## Antibody-guided APEX2 labelling around SunTag-lamin A in paraformaldehyde-fixed human HEK293T cells

Human HEK293T cells expressing either SunTag-tagged or untagged lamin A were fixed with paraformaldehyde and then incubated with a purified anti-SunTag antibody fragment fused to APEX2. With biotin-phenol and hydrogen peroxide, the enzyme biotinylates proteins close to the tagged lamin, and these were captured on streptavidin beads for mass spectrometry. Lamin A builds the nuclear lamina, a filament meshwork lining the inner nuclear membrane.

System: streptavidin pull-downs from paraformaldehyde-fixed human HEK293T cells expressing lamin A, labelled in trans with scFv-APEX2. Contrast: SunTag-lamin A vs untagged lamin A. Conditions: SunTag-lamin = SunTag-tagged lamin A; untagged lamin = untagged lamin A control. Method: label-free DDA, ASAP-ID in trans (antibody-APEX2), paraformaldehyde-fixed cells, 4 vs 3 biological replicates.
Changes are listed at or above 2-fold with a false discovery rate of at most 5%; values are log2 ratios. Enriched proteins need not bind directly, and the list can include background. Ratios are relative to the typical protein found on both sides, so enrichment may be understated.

Of 2199 proteins tested, 51 were enriched.

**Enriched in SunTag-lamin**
Symbol,Description,Log2 fold change,Replicates agreeing
LMNA,Prelamin-A/C,+3.3,4/4
JAKMIP1,Janus kinase and microtubule-interacting protein 1,+2.2,4/4
FUS,RNA-binding protein FUS,+2.0,4/4
DHX38,Pre-mRNA-splicing factor ATP-dependent RNA helicase PRP16,+1.9,4/4
CARM1,Histone-arginine methyltransferase CARM1,+1.9,4/4
BOD1L1,Biorientation of chromosomes in cell division protein 1-like 1,+1.8,4/4
STAM,Signal transducing adapter molecule 1,+1.8,3/3
RBM10,RNA-binding protein 10,+1.7,4/4
ZMYM4,Zinc finger MYM-type protein 4,+1.7,4/4
ARID1A,AT-rich interactive domain-containing protein 1A,+1.6,4/4
SCAF11,Protein SCAF11,+1.6,4/4
DBNL,Drebrin-like protein,+1.5,4/4
BAG3,BAG family molecular chaperone regulator 3,+1.4,3/3
PPP1R8,Nuclear inhibitor of protein phosphatase 1,+1.4,4/4
APOOL,MICOS complex subunit MIC27,+1.4,2/2
ZNF732/ZNF92/ZNF722/…,Zinc finger protein 732,+1.4,4/4
LMNB1,Lamin-B1,+1.4,4/4
SUMO1/SUMO1P1,Small ubiquitin-related modifier 1,+1.3,4/4
ILKAP,Integrin-linked kinase-associated serine/threonine phosphatase 2C,+1.3,4/4
MIF,Macrophage migration inhibitory factor,+1.3,4/4
ZNF644,Zinc finger protein 644,+1.3,4/4
SUN1,SUN domain-containing protein 1,+1.3,4/4
TMEM201,Transmembrane protein 201,+1.3,4/4
NUP210,Nuclear pore membrane glycoprotein 210,+1.3,4/4
TPR,Nucleoprotein TPR,+1.2,4/4
RPA2,Replication protein A 32 kDa subunit,+1.2,4/4
HNRNPUL1,Heterogeneous nuclear ribonucleoprotein U-like protein 1,+1.2,4/4
PDCD5,Programmed cell death protein 5,+1.2,4/4
NBN,Nibrin,+1.2,4/4
HDGF,Hepatoma-derived growth factor,+1.2,4/4
YWHAG,14-3-3 protein gamma,+1.2,4/4
SF1,Splicing factor 1,+1.2,4/4
SMPD4,Sphingomyelin phosphodiesterase 4,+1.2,4/4
HTATSF1,17S U2 SnRNP complex component HTATSF1,+1.1,4/4
FLNC,Filamin-C,+1.1,4/4
UBA6,Ubiquitin-like modifier-activating enzyme 6,+1.1,4/4
RBBP7,Histone-binding protein RBBP7,+1.1,4/4
SUPT5H,Transcription elongation factor SPT5,+1.1,4/4
CRKL,Crk-like protein,+1.1,4/4
AKAP12,A-kinase anchor protein 12,+1.1,4/4
SPTLC1,Serine palmitoyltransferase 1,+1.0,4/4
HEXIM1,Protein HEXIM1,+1.0,4/4
ZNF318,Zinc finger protein 318,+1.0,4/4
SLC4A1AP,Kanadaptin,+1.0,4/4
FUBP1,Far upstream element-binding protein 1,+1.0,4/4
LIG1,DNA ligase 1,+1.0,4/4
NASP,Nuclear autoantigenic sperm protein,+1.0,4/4
TP53BP1,TP53-binding protein 1,+1.0,4/4
TAF15,TATA-binding protein-associated factor 2N,+1.0,4/4
HBS1L,HBS1-like protein,+1.0,4/4
ANXA11,Annexin A11,+1.0,4/4

Lamin A leads the list, and several nuclear envelope proteins are also enriched, including lamin B1, SUN1, TMEM201, NUP210 and TPR. Many nuclear RNA-binding and chromatin proteins such as FUS, RBM10, CARM1 and ARID1A are also enriched, as expected from a label that reaches the nuclear interior next to the lamina.